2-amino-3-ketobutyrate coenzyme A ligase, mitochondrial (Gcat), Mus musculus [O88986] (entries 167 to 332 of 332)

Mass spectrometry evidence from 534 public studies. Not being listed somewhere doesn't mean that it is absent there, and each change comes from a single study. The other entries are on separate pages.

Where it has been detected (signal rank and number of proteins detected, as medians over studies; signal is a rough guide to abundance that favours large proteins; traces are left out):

- lung; #3300 of 6800 (10 studies, middle half 2400 to 4100)
- cecum; #2600 of 4200 (1 study)
- C2C12 cells; #3100 of 6100 (2 studies, 2900 to 3300)
- brain; #3100 of 6000 (26 studies, middle half 2400 to 3900)
- hippocampus; #3000 of 5500 (21 studies, middle half 2500 to 3200)
- thymus; #3700 of 7900 (2 studies, 3500 to 3800)
- embryonic cerebral cortex; #3300 of 6200 (2 studies, 2700 to 3800)
- astrocytes; #3500 of 6800 (2 studies, 2400 to 4600)
- neural retina; #3300 of 6200 (2 studies, 2100 to 4600)
- circle of Willis; #2700 of 4000 (1 study)
- peritoneal exudate cells; #2900 of 4700 (1 study)
- lymph node T cells; #3600 of 7000 (1 study)
- B16 cells; #3200 of 5600 (1 study)
- liver-recruited macrophages; #2900 of 4600 (1 study)
- activated splenocytes; #3000 of 5000 (1 study)
- corpus callosum; #3100 of 5100 (2 studies, 2500 to 3700)
- hippocampal neurons; #3700 of 7300 (2 studies, 3000 to 4400)
- bone marrow-derived macrophages; #3400 of 6200 (7 studies, 1300 to 4300)
- lung tumor; #3100 of 5000 (2 studies, 2900 to 3300)
- large intestine; #3800 of 7300 (1 study)
- gastric epithelial cells; #2900 of 4400 (1 study)
- kidney glomerulus; #4200 of 8800 (1 study)
- cultured hippocampal neurons; #3000 of 4400 (1 study)
- neocortex; #3200 of 5100 (1 study)
- hepatoma cells; #4200 of 8600 (1 study)
- AML cells; #3400 of 5600 (1 study)
- lung fibroblasts; #3900 of 7100 (1 study)
- spleen; #4200 of 8100 (5 studies, 1800 to 5100)
- forebrain; #4100 of 7600 (1 study)
- striatum; #3800 of 6500 (5 studies, 1700 to 5500)
- hypothalamus; #4000 of 6700 (4 studies, 3000 to 4900)
- podocytes; #4300 of 7400 (1 study)
- spinal cord neural stem cells; #3600 of 5400 (1 study)
- skin fibroblasts; #3700 of 5400 (1 study)
- cortical astrocytes; #4100 of 6500 (1 study)
- liver sinusoidal endothelial cells; #4200 of 6500 (1 study)
- adipose tissue; #4200 of 6500 (1 study)
- gonadal adipose tissue; #4300 of 6400 (1 study)
- subcutaneous white adipose tissue; #4200 of 6100 (3 studies, 3000 to 4300)
- B16-F10 cells; #4600 of 7400 (1 study)
- MH22a cells; #4400 of 6300 (1 study)
- bone marrow inflammatory monocytes; #4600 of 6700 (1 study)
- ovary; #5100 of 7900 (1 study)
- activated B cells; #5100 of 7800 (2 studies, 4600 to 5600)

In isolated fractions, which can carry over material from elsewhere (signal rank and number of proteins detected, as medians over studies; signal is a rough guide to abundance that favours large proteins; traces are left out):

- liver, cytoplasm; #370 of 6600 (1 study)
- liver, mitochondria; #260 of 1900 (6 studies, 170 to 790)
- kidney, mitochondria; #280 of 1600 (1 study)
- liver, nuclear extract; #570 of 6500 (1 study)
- kidney tubular epithelial cells, mitochondria; #260 of 1400 (1 study)
- primary hepatocytes, insoluble fraction; #350 of 2200 (1 study)
- liver, extracellular vesicles; #280 of 1400 (1 study)
- pancreas, soluble fraction; #500 of 4000 (1 study)
- spleen, integral membranes; #540 of 2200 (1 study)
- hepatic stellate cells, membranes; #800 of 3900 (1 study)
- kidney, nuclear extract; #1100 of 7200 (1 study)
- cerebral cortex, synaptosomes; #1200 of 8100 (1 study)
- heart, mitochondria; #770 of 3000 (1 study)
- brain, mitochondria; #720 of 2500 (2 studies, 520 to 920)
- hippocampus, synaptosomes; #1400 of 8100 (1 study)
- liver, membranes; #1000 of 3500 (1 study)
- cortical neuron soma, soma; #1400 of 5800 (1 study)
- cortical neuron neurites, neurites; #1300 of 4500 (1 study)
- bone marrow, membranes; #2200 of 8500 (1 study)

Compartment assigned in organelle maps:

- mitochondrion; cortical neurons, liver, E14TG2a cells, RAW264.7 cells

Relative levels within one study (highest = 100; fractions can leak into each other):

- liver mitochondria 100, kidney mitochondria 26, brown adipose tissue mitochondria 3, heart mitochondria 2
- liver 100, kidney 45, brain 20
- kidney 100, lung 14
- late 1-cell embryo 100, late 2-cell embryo 98, 4-cell embryo 94, MII oocytes 92, down to blastocyst 45
- liver 100, kidney 45, brain 24
- liver 100, kidney 50, small intestine 48, stomach 35, down to lung 17
- paw skin 100, dorsal spinal cord 33, sciatic nerve 22, dorsal root ganglion 12
- cerebellum 100, tectum 60, frontal cortex 55, hippocampus 49, down to olfactory bulb 41
- fractions of 4T1 cells: blebbisomes 100, 2800 g pellet 68, motile vesicles 29, large extracellular vesicles 20, down to small extracellular vesicles 4

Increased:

- trametinib plus nintedanib (7 days) vs untreated [secreted proteins in concentrated culture supernatant of mouse 9091 pancreatic cancer cells]: 2.3-fold (n=3)
- LPS + IL-4 stimulation vs naive [primary B cells from mouse lymph nodes, activated in culture]: quantified only in LPS + IL-4 (n=3)
- LPS and IL-4 (24 h) vs naive [CD19+ B cells sorted from lymph nodes of adult C57BL/6 mice]: 4.6-fold (n=3)
- GATA-2 -77 enhancer mutant vs wild type [FACS-sorted blood progenitor cells from mice]: 1.6-fold (n=3)
- CD3/CD28 stimulation for 48 h vs not stimulated, Foxk1 knockout [CD8+ T cells from wild-type mice]: 5.9-fold (n=4)
- day 3 vs day 0 of reprogramming, wild-type [mouse embryonic fibroblasts and early iPSC colonies during reprogramming with Yamanaka factors]: 2.9-fold (n=3)
- day 3 vs day 0 of reprogramming, CYLD-deficient [mouse embryonic fibroblasts and early iPSC colonies during reprogramming with Yamanaka factors]: 2.4-fold (n=3)
- mTOR inhibitor (48 h) vs untreated [mouse E14 embryonic stem cells]: 1.7-fold (n=3)
- COX10 knockout vs wild type [gastrocnemius muscle of adult male mice]: 3.7-fold (n=3)
- Foxn1 overexpression vs GFP control, both in hypoxia [cultured mouse keratinocytes co-cultured with dermal fibroblasts]: 1.6-fold
- 4 weeks vs 1 week of age [kidney of C57BL/6J mice]: 3-fold (n=10)
- p62 T352A knock-in vs p62 wild type, both with hepatocyte Atg7 knockout [cytoplasmic fraction of livers from 3-month-old C57BL/6 mice]: 1.5-fold
- HCC recurrence vs no recurrence [distant normal liver tissue of mice with hepatocellular carcinoma]: 1.6-fold (n=7)
- APP NL-G-F knock-in vs wild type, 12 months old [CD11b-positive microglia isolated from cerebrum of mice]: 1.6-fold (n=3)
- Mettl9 knockout vs wild type [neural stem cells differentiated in culture from mouse E14 embryonic stem cells]: 2.3-fold (n=3)
- postnatal day 5 vs day 2 [oocytes isolated from mouse ovaries]: 2.5-fold (n=6)
- 24 h 2D culture of primary hepatocytes vs whole liver [primary hepatocytes isolated from liver of adult male C57BL/6NTac mice and 2D-cultured vs liver of adult male C57BL/6NTac mice]: 3-fold (n=8)
- cold (5 °C) vs thermoneutral (30 °C), 3 weeks [subcutaneous white adipose tissue of male C57BL/6J mice]: 1.5-fold (n=5)

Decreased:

- Myc knockout vs control [splenic follicular B cells from mice, sorted and activated in culture with anti-IgM and IL-4 for 24 h]: 2.4-fold (n=3)
- blastocyst vs full-grown oocyte [blastocysts from C57BL/6J female x PWK/PhJ male mice, cultured in vitro from 8-cell embryos vs full-grown oocytes of C57BL/6J female mice]: 3-fold (n=2)
- Compound 27 Elovl1 inhibitor (7 days) vs vehicle [membrane fraction of bone marrow cells from INR leukemic mice co-cultured with bone marrow endothelial cells]: 1.6-fold (n=3)
- germline Ucp1 knockout vs wild type [brown adipose tissue of adult mice]: 1.7-fold (n=8)
- C. rodentium-attached vs non-attached cells, wild-type infection at 6 dpi [EpCAM+ colonic epithelial cells sorted from distal colon of C57BL/6 mice]: 1.3-fold (n=3)
- Usp30 knockout vs wild type, IL-2 maintained [in vitro activated cytotoxic T lymphocytes from mouse, maintained in IL-2]: 5.8-fold (n=4)
- Usp30 knockout vs wild type, both restimulated with anti-CD3 for 4.5 h [in vitro activated cytotoxic T lymphocytes from mouse, maintained in IL-2]: 4.8-fold (n=4)
- Usp30 knockout vs wild type, both restimulated with anti-CD3 for 4.5 h plus cycloheximide [in vitro activated cytotoxic T lymphocytes from mouse, maintained in IL-2]: 4.3-fold (n=4)
- CLPP siRNA vs control, both treated with 1.5 mM IMT for 48 h [mouse embryonic fibroblasts]: 1.5-fold (n=4)
- 24 h of epiblast-like cell induction vs untreated [mouse embryonic stem cells (E14TG2a) differentiated towards epiblast-like cells]: 1.7-fold (n=4)
- 48 h of epiblast-like cell induction vs untreated [mouse embryonic stem cells (E14TG2a) differentiated towards epiblast-like cells]: 1.8-fold (n=4)
- serum/LIF steady state vs 2iL ground state [mouse E14Tg2a embryonic stem cells]: 2.3-fold (n=3)
- epiblast-like stem cells (72 h) vs 2iL ground state [mouse E14Tg2a embryonic stem cells]: 2.7-fold (n=3)
- 2iL to serum/LIF for 1 day vs 2iL [mouse E14Tg2a embryonic stem cells]: 1.8-fold (n=3)
- 2iL to serum/LIF for 3 days vs 2iL [mouse E14Tg2a embryonic stem cells]: 2.8-fold (n=3)
- 2iL to serum/LIF for 7 days vs 2iL [mouse E14Tg2a embryonic stem cells]: 2-fold (n=3)
- Ssbp1 knockout vs control [ultrapure mitochondria isolated from hearts of 17-week-old mice]: 3.7-fold (n=5)
- heterozygous Chchd10 mutant knock-in vs wild type [heart tissue of mice]: 2.1-fold (n=4)
- Mterf4 knockout vs control [Percoll-purified mitochondria from hearts of mice]: quantified only in Mterf4 control (n=4)
- Twnk knockout vs control [Percoll-purified mitochondria from hearts of mice]: quantified only in Twnk control (n=3)
- Rbm20 P635L knock-in vs wild type [NP-40 soluble fraction of left ventricles of 14-17 week old mice]: 1.3-fold (n=6)
- Rbm20 R636Q knock-in vs wild type [NP-40 soluble fraction of left ventricles of 14-17 week old mice]: 1.6-fold (n=6)
- Pam3CSK4 (100 ng/mL, 6 h) vs untreated [immortalized bone-marrow-derived macrophages from mice]: 1.9-fold (n=3)
- Pam3CSK4 priming then transfected lipid IVa vs untreated [immortalized bone-marrow-derived macrophages from mice]: 2-fold (n=3)
- unilateral ureteral obstruction vs sham operation [kidney of adult mice]: quantified only in Sham (n=5)
- liver-specific Uox knockout vs control [kidney of mice with hepatocyte-specific Uox deletion and control mice]: 1.7-fold (n=6)
- high-fat diet and L-NAME vs standard chow diet [left ventricle of adult mice]: 2.4-fold (n=5)
- high-fat diet, L-NAME and chronic hypoxia vs standard chow diet [left ventricle of adult mice]: 2.8-fold (n=5)
- Apc/Smad4 intestinal cancer cachexia vs wild-type littermates, females [liver of C57BL/6N-background mice]: 1.6-fold (n=2)
- Apc/Smad4 intestinal cancer cachexia vs wild-type littermates, males [liver of C57BL/6N-background mice]: 1.9-fold (n=2)
- SEKI melanoma xenograft cachexia vs tumour-free controls, females [liver of BALB/c nude mice]: 1.5-fold (n=2)
- SEKI melanoma xenograft cachexia vs tumour-free controls, males [liver of BALB/c nude mice]: 1.5-fold (n=2)
- CCl4 vs olive oil control [liver of male C57BL/6 mice]: 1.4-fold (n=3)
- hepatocyte Tsc1 knockout with RagA GTP vs wild type [livers of adult female mice after 24 h fasting]: 1.5-fold (n=4)
- advanced NASH (fibrotic) vs normal [liver of mice]: 2.7-fold (n=8)
- high-fat diet vs regular chow diet, 6 months [liver of Ldlr-deficient mice]: 2.5-fold (n=6)
- hepatocyte-specific Atg7 knockout vs control [cytoplasmic fraction of livers from 3-month-old C57BL/6 mice]: 2.2-fold
- hepatocyte Atg7 knockout with p62 S351A vs control [cytoplasmic fraction of livers from 3-month-old C57BL/6 mice]: 2.1-fold
- fast food-mimicking diet vs low-fat diet, both at 22 °C for 24 weeks [liver of adult male mice]: 1.6-fold (n=6)
- high-fat diet vs low-fat diet [liver of mice]: 1.6-fold (n=5)
- high-fat diet vs normal chow diet [liver of mice]: 2.1-fold (n=8)
- bleomycin (21 days) vs PBS, in wild type [lung of adult C57BL/6J mice]: 1.3-fold (n=3)
- tirapazamine-resistant subline (kept in 5 µM tirapazamine) vs parental line [mouse MH22a hepatoma cells]: 1.5-fold (n=3)
- valinomycin vs vehicle [mouse NIH-3T3 fibroblasts]: 5.4-fold (n=3)
- cycloheximide vs control [mouse NIH/3T3 fibroblasts]: 2.1-fold (n=4)
- beta-cell Atg7 knockout vs littermate control [islets of Langerhans from young adult mice]: 1.5-fold (n=3)
- Pkp2 conditional knockout vs control [right ventricle of mice]: 1.7-fold (n=5)
- high-fat diet and L-NAME vs standard chow diet [right ventricle of adult mice]: 2.4-fold (n=4)
- high-fat diet, L-NAME and chronic hypoxia vs standard chow diet [right ventricle of adult mice]: 3-fold (n=4)
- chronic hypoxia vs standard chow diet (normoxia) [right ventricle of adult mice]: 1.5-fold (n=4)
- early pachytene vs zygotene spermatocytes [sorted male germ cells from mouse testis]: 1.6-fold (n=3)
- high-fat diet vs control diet [subcutaneous white adipose tissue of adult male C57BL/6 mice]: 1.7-fold (n=6)
- NHWD870 (4 mg/kg, 3 weeks) vs untreated [testis of six-week-old male C57 mice]: 1.3-fold (n=3)
- high-fat diet vs control diet [visceral white adipose tissue of adult male C57BL/6 mice]: 2.7-fold (n=6)
- high-fat diet in low responders vs control diet [visceral white adipose tissue of adult male C57BL/6 mice]: 2-fold (n=6)

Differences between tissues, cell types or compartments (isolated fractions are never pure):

- MoVes vs small EVs [extracellular vesicles from mouse 4T1 breast cancer cells]: 7.1-fold higher (n=3)
- cerebellum vs frontal cortex [Mus musculus]: 1.8-fold higher (n=8)
- dorsal spinal cord vs dorsal root ganglia [Mus musculus]: 2.8-fold higher (n=6)
- BFP-positive vs reporter-negative cells [FACS-sorted cells from mouse embryonic stem cell-derived gastruloids]: 1.8-fold higher (n=3)
- kidney vs liver [Mus musculus mitochondria]: 3.6-fold lower (n=5)
- kidney vs brain [Mus musculus]: 2.2-fold higher (n=2)
- kidney vs brain [Mus musculus]: 1.8-fold higher (n=2)
- kidney vs liver, ZT4 [Mus musculus nuclear extract]: 2.2-fold lower (n=3)
- kidney vs liver, ZT7 [Mus musculus nuclear extract]: 1.7-fold lower (n=3)
- left atrium vs left ventricle [heart tissue of mice]: 1.6-fold lower (n=3)
- liver vs heart [Mus musculus mitochondria]: 59-fold higher (n=5)
- lobule layer 8 vs lobule layer 1 [hepatocytes sorted by CD73 and E-cadherin from mouse liver]: 1.7-fold higher (n=5)
- liver vs brain [Mus musculus]: 4.9-fold higher (n=2)
- liver vs brain [Mus musculus]: 4.1-fold higher (n=2)
- lung vs kidney [Mus musculus]: 8-fold lower (n=3)
- lung vs liver, ZT7 [Mus musculus nuclear extract]: 8.2-fold lower (n=3)
- lung vs liver, ZT10 [Mus musculus nuclear extract]: 25-fold lower (n=3)
- outer nuclear layer vs photoreceptor segments, in control mice [Mus musculus]: 4.5-fold lower (n=6)
- right atrium vs right ventricle [heart tissue of mice]: 1.7-fold lower (n=3)
- epithelial cell-enriched fraction vs whole jejunum tissue [Mus musculus]: 1.5-fold higher (n=9)